## Mus musculus Eukaryotic translation initiation factor 4H (Eif4h) (entries 1 to 237 of 474)

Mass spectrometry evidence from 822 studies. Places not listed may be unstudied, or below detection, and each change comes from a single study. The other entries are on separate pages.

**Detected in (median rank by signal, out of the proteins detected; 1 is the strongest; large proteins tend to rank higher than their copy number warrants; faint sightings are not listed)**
Pfa1 cells [#150 of 4100 (1 study)]
CGR8 cells [#220 of 6000 (1 study)]
activated T cells [#160 of 2300 (1 study)]
Pfa1 embryonic fibroblasts [#150 of 1900 (1 study)]
induced regulatory T cells [#210 of 3800 (1 study)]
Hepa 1-6 cells [#270 of 6100 (2 studies, 120 to 410)]
renal proximal tubule cells [#160 of 2000 (1 study)]
forebrain excitatory neurons [#240 of 4700 (1 study)]
pluripotent stem cells [#300 of 7000 (1 study)]
hepatoma cells [#330 of 8600 (1 study)]
activated splenocytes [#260 of 5000 (1 study)]
small cell lung cancer cells [#290 of 5700 (1 study)]
mast cells [#320 of 6600 (1 study)]
neocortex [#290 of 5100 (1 study)]
inhibitory forebrain neurons [#250 of 3800 (1 study)]
LM3 cells [#310 of 5800 (1 study)]
cancer-associated fibroblasts [#310 of 5500 (1 study)]
activated CD4+ T cells [#280 of 4600 (2 studies, 220 to 340)]
cortical neurons (Mus musculus with West Nile virus) [#290 of 4800 (1 study)]
embryonic cerebral cortex [#350 of 6200 (2 studies, 210 to 480)]
MH22a cells [#360 of 6300 (1 study)]
neuroblastoma tumor [#430 of 8200 (2 studies, 410 to 440)]
pancreatic epithelial cells [#350 of 5400 (1 study)]
pancreatic cancer cells [#400 of 7100 (1 study)]
BMA3.1A7 cells [#360 of 5500 (1 study)]
E0771 cells [#370 of 6000 (1 study)]
hippocampal CA pyramidal cell layer [#300 of 3800 (1 study)]
dentate gyrus granule cell layer [#310 of 3700 (1 study)]
pre-B cells [#280 of 3000 (2 studies, 140 to 420)]
cardiac outflow tract [#400 of 6200 (1 study)]
intestine [#440 of 7600 (3 studies, 280 to 490)]
Renca cells [#160 of 920 (1 study)]
neural stem cells [#330 of 4000 (3 studies, 280 to 820)]
fetal liver HSPCs [#320 of 3800 (1 study)]
IMG microglial cells [#460 of 7700 (2 studies, 440 to 490)]
muscle stem cells [#400 of 5900 (2 studies, 370 to 440)]
leukemia stem cells [#410 of 6100 (2 studies, 340 to 490)]
MEF cells [#390 of 5100 (1 study)]
forepaw [#320 of 3500 (1 study)]
immortalized bone marrow-derived macrophages [#360 of 4400 (5 studies, 300 to 570)]
CD8+ T cells [#440 of 6500 (15 studies, middle half 350 to 580)]
lung adenocarcinoma cells [#410 of 5500 (1 study)]
pancreatic beta cells [#290 of 2700 (2 studies, 290 to 300)]
LSK hematopoietic stem and progenitor cells [#220 of 1500 (1 study)]
C2C12 cells [#450 of 6100 (2 studies, 250 to 640)]
paw skin [#480 of 6900 (2 studies)]
mIMCD-3 cells [#410 of 5100 (2 studies, 300 to 520)]
thymus [#510 of 7800 (3 studies, 370 to 1100)]
blood progenitor cells [#530 of 8300 (1 study)]
posterior presomitic mesoderm [#500 of 7400 (1 study)]
Neuro-2a cells [#430 of 5200 (4 studies, 400 to 1100)]
Th2 cells [#500 of 7200 (2 studies, 120 to 880)]
granulosa cells [#340 of 3200 (1 study)]
embryonic fibroblasts [#410 of 4800 (26 studies, middle half 310 to 770)]
skin fibroblasts [#450 of 5400 (1 study)]
naive CD4+ T cells [#380 of 3800 (3 studies, 110 to 630)]
Hoxb8 progenitor cells [#430 of 4800 (1 study)]
peripheral nerve [#340 of 2900 (1 study)]
MutuDC cells [#500 of 6400 (1 study)]
CT26 cells [#290 of 2100 (1 study)]
kidney medullary cells [#410 of 4200 (1 study)]
mini-oocytes [#500 of 6000 (1 study)]
AML12 cells [#410 of 4100 (3 studies, 400 to 890)]
Hoxb8-FL cells [#330 of 2600 (1 study)]
J774A.1 cells [#510 of 5900 (1 study)]
MPC3 cells [#330 of 2500 (1 study)]
bone marrow monocytes [#420 of 4100 (1 study)]
MC3T3 cells [#150 of 480 (1 study)]
bEnd.3 cells [#490 of 5300 (2 studies, 340 to 640)]
pancreas [#470 of 4800 (4 studies, 110 to 1100)]
macrophages [#510 of 5500 (2 studies, 440 to 590)]
GT1-7 cells [#420 of 3700 (1 study)]
T cells [#510 of 5100 (4 studies, 240 to 1100)]
mammary tumor cells [#380 of 2800 (2 studies, 260 to 490)]
preCFU-E bone marrow progenitors [#480 of 4400 (1 study)]
BV-2 cells [#560 of 6000 (5 studies, 390 to 930)]
tail tendon [#350 of 2300 (1 study)]
CLU177 cells [#470 of 4100 (1 study)]
cardiac endothelial cells [#340 of 2100 (1 study)]
small intestine [#580 of 6000 (2 studies, 430 to 720)]
preMegE bone marrow progenitors [#480 of 4200 (1 study)]
head [#570 of 5800 (1 study)]
cortical GFP-negative cells [#470 of 3900 (2 studies, 330 to 620)]
anterior presomitic mesoderm [#660 of 7500 (1 study)]
spleen T cells [#440 of 3300 (1 study)]
distal colon [#590 of 6000 (1 study)]
proximal colon [#590 of 5900 (1 study)]
somites [#680 of 7500 (1 study)]
primary hepatocytes [#550 of 4900 (2 studies, 260 to 840)]
bone marrow inflammatory monocytes [#640 of 6700 (1 study)]
3T3-L1 adipocytes [#430 of 3000 (1 study)]
brainstem [#550 of 5000 (2 studies, 530 to 580)]
orthotopic ovarian tumor [#240 of 930 (1 study)]
hippocampal neurons [#680 of 7300 (2 studies, 650 to 710)]
somatosensory cortex [#130 of 250 (1 study)]
Paneth cells (Mus musculus with Salmonella enterica) [#560 of 4600 (1 study)]
cortex [#480 of 3400 (4 studies, 350 to 670)]
tenocytes [#650 of 6200 (1 study)]
N9 microglia [#660 of 6300 (1 study)]
motor cortex [#380 of 2100 (1 study)]
Paneth cells [#570 of 4600 (1 study)]
naive CD8+ T cells [#580 of 4700 (2 studies, 350 to 800)]
full-grown oocytes [#480 of 3200 (2 studies, 360 to 600)]
RAW264.7 cells [#610 of 4900 (5 studies, 340 to 1000)]
cortical neurons [#610 of 4900 (9 studies, middle half 550 to 970)]
alveolar type 2 cells [#540 of 3700 (1 study)]
NIH-3T3 cells [#580 of 4300 (9 studies, middle half 370 to 790)]
cytotoxic T cells [#720 of 6600 (5 studies, 680 to 830)]
cecum [#580 of 4200 (1 study)]
bone marrow neutrophils [#580 of 4000 (3 studies, 230 to 670)]
RAW264.7 cells (Mus musculus with Streptococcus suis) [#490 of 2800 (1 study)]
embryo [#680 of 5400 (2 studies, 590 to 760)]
osteoclasts [#540 of 3400 (1 study)]
ileum [#560 of 3600 (2 studies, 400 to 720)]
stomach [#820 of 7700 (3 studies, 530 to 1100)]
cerebral cortex [#620 of 4300 (15 studies, middle half 530 to 910)]
retinal progenitor cells [#650 of 4700 (1 study)]
spinal cord [#540 of 3300 (5 studies, 330 to 1200)]
NSC-34 cells [#760 of 6300 (1 study)]
peritoneal macrophages [#800 of 6800 (1 study)]
intestinal crypts [#620 of 4100 (1 study)]
cultured microglia [#830 of 7000 (1 study)]
calvarial osteoblasts [#690 of 4800 (1 study)]
lineage-negative bone marrow cells [#630 of 4000 (1 study)]
lung tumor-derived cells [#420 of 1800 (1 study)]
frontal cortex [#650 of 4200 (3 studies, 260 to 880)]
striatum [#670 of 4600 (10 studies, middle half 560 to 720)]
cerebellum [#580 of 3400 (13 studies, middle half 420 to 810)]
thalamus [#720 of 5200 (2 studies, 580 to 850)]
monocytic MDSCs [#430 of 1900 (1 study)]
embryonic stem cells [#710 of 4900 (26 studies, middle half 440 to 890)]
γδT17 cells [#790 of 6100 (1 study)]
AML cells [#770 of 5600 (1 study)]
lung tumor [#730 of 5000 (2 studies, 710 to 740)]
CD4+ T cells [#810 of 6100 (9 studies, middle half 610 to 940)]
primary myoblasts [#740 of 5000 (2 studies, 430 to 1000)]
microglia [#800 of 6000 (9 studies, middle half 650 to 1700)]
immortalized macrophages [#620 of 3400 (2 studies, 330 to 900)]
retina [#700 of 4400 (13 studies, middle half 590 to 860)]
medial prefrontal cortex [#520 of 2400 (1 study)]
natural killer cells [#710 of 4600 (2 studies, 600 to 830)]
type II pneumocytes [#420 of 1600 (1 study)]
late 1-cell embryo [#770 of 5200 (2 studies, 740 to 800)]
marginal zone B cells [#750 of 4900 (1 study)]
visceral adipose tissue [#860 of 6300 (2 studies, 110 to 1600)]
splenic marginal zone B cells [#760 of 4900 (1 study)]
bone marrow-derived macrophages [#650 of 3600 (13 studies, middle half 560 to 1200)]
NCU10K cells [#650 of 3600 (1 study)]
pancreatic islets [#810 of 5500 (7 studies, 360 to 1600)]
blastocyst [#710 of 4200 (5 studies, 690 to 800)]
gonadal white adipocytes [#960 of 7600 (1 study)]
large intestine [#940 of 7300 (1 study)]
bone marrow pro/pre-B cells [#710 of 4200 (1 study)]
iKras PDAC cells [#790 of 5100 (1 study)]
late 2-cell embryo [#800 of 5200 (2 studies, 730 to 860)]
neural progenitor cells [#540 of 2400 (3 studies, 520 to 730)]
Hoxb8-derived neutrophils [#690 of 3900 (1 study)]
hippocampus [#700 of 4000 (47 studies, middle half 550 to 900)]
olfactory bulb [#670 of 3600 (3 studies, 560 to 700)]
brain endothelial cells [#740 of 4300 (5 studies, 610 to 890)]
bone marrow-derived macrophages (Mus musculus with Mycobacterium avium) [#520 of 2100 (1 study)]
round spermatids [#890 of 6100 (2 studies, 710 to 1100)]
back skin [#680 of 3600 (1 study)]
spinal cord neural stem cells [#840 of 5400 (1 study)]
glomerulus [#820 of 5100 (4 studies, 540 to 1700)]
subcutaneous white adipose tissue [#900 of 6100 (3 studies, 810 to 1100)]
brain [#770 of 4400 (46 studies, middle half 600 to 1200)]
cecal submucosal edema [#530 of 2100 (1 study)]
kidney abscess (Mus musculus with Staphylococcus aureus) [#530 of 2100 (1 study)]
cortico-hippocampal neurons [#730 of 3800 (1 study)]
intestinal organoids [#810 of 4600 (3 studies, 480 to 830)]
adipose tissue [#970 of 6500 (1 study)]
colon crypt stem cells [#480 of 1600 (1 study)]
fibroblasts [#960 of 6400 (2 studies, 440 to 1500)]
suprachiasmatic nucleus [#470 of 1500 (1 study)]
B16 cells [#910 of 5600 (1 study)]
cortical astrocytes [#760 of 3900 (2 studies, 420 to 1100)]
C2C12 myoblasts [#500 of 1700 (1 study)]
forebrain [#840 of 4700 (2 studies, 410 to 1300)]
epididymal white adipose tissue [#850 of 4800 (5 studies, 750 to 2900)]
hypothalamus [#740 of 3600 (10 studies, middle half 570 to 1100)]
testis [#940 of 5500 (8 studies, middle half 820 to 1200)]
hematopoietic stem cells [#490 of 1500 (3 studies, 270 to 630)]
gastruloids [#900 of 5000 (1 study)]
glomerular endothelial cells [#800 of 4000 (1 study)]
left atrium [#930 of 5300 (2 studies, 820 to 1000)]
oocytes [#760 of 3600 (5 studies, 610 to 1200)]
MII oocytes [#930 of 5200 (3 studies, 760 to 940)]
lung [#910 of 5000 (21 studies, middle half 660 to 1300)]
right atrium [#960 of 5500 (2 studies, 770 to 1100)]
flexor digitorum brevis muscle [#530 of 1700 (1 study)]
hematopoietic progenitor cells [#1100 of 6600 (1 study)]
C2C12 myotubes [#800 of 3700 (4 studies, 190 to 1800)]
dorsal root ganglion [#1200 of 7900 (3 studies, 950 to 2900)]
colon absorptive progenitor cells [#540 of 1600 (1 study)]
nucleus accumbens [#580 of 1900 (3 studies, 510 to 580)]
left ventricle [#920 of 4700 (6 studies, 750 to 1100)]
cochlea [#480 of 1300 (1 study)]
aorta [#800 of 3600 (5 studies, 460 to 2700)]
forearm bone [#1100 of 6400 (1 study)]
bone marrow [#900 of 4400 (4 studies, 560 to 1400)]
corpus callosum [#970 of 5100 (2 studies, 690 to 1200)]
cortical cultures [#700 of 2700 (2 studies, 72 to 1300)]
ovary [#1100 of 6900 (2 studies, 660 to 1600)]
podocytes [#1000 of 5500 (2 studies, 510 to 1500)]
subcutaneous adipose tissue [#1100 of 6200 (2 studies, 220 to 2000)]
Purkinje cells [#710 of 2600 (1 study)]
Ba/F3 cells [#970 of 4900 (3 studies, 360 to 1000)]
gonadal adipose tissue [#1100 of 6400 (1 study)]
neural retina [#1100 of 6200 (2 studies, 820 to 1400)]
lymph node T cells [#1200 of 7000 (1 study)]
spleen [#1100 of 6100 (13 studies, middle half 680 to 1400)]
femur [#860 of 3700 (2 studies, 740 to 970)]
colonic mucus [#550 of 1500 (1 study)]
ileum (Mus musculus with Schistosoma mansoni) [#470 of 1100 (1 study)]
colon [#820 of 3300 (12 studies, middle half 670 to 1000)]
prostate [#790 of 3100 (2 studies, 780 to 800)]
right ventricle [#990 of 4800 (4 studies, 620 to 1200)]
sciatic nerve [#1100 of 5500 (6 studies, 400 to 1800)]
morula [#710 of 2400 (4 studies, 310 to 830)]
circle of Willis [#920 of 4000 (1 study)]
spleen B cells [#1100 of 5900 (2 studies, 1000 to 1200)]
pelvis [#1100 of 6100 (1 study)]
skeletal muscle [#890 of 3700 (12 studies, middle half 630 to 1200)]
Th17 cells [#1000 of 4600 (2 studies, 440 to 1600)]
splenic red pulp macrophages [#1200 of 6400 (1 study)]
activated B cells [#1300 of 7800 (2 studies, 680 to 1900)]
bone marrow stromal cells [#420 of 800 (1 study)]
liver [#1000 of 4800 (86 studies, middle half 800 to 1400)]
soleus muscle [#970 of 4200 (7 studies, 390 to 2200)]
lung fibroblasts [#1300 of 7100 (1 study)]
ventral mesencephalon [#580 of 1500 (1 study)]
Hoxb8-derived macrophages [#1100 of 5100 (2 studies, 900 to 1300)]
lens [#840 of 3100 (2 studies, 570 to 1100)]
heart infarct border zone [#830 of 2900 (1 study)]
caudate putamen [#590 of 1500 (1 study)]
RIL-175 cells [#670 of 1900 (1 study)]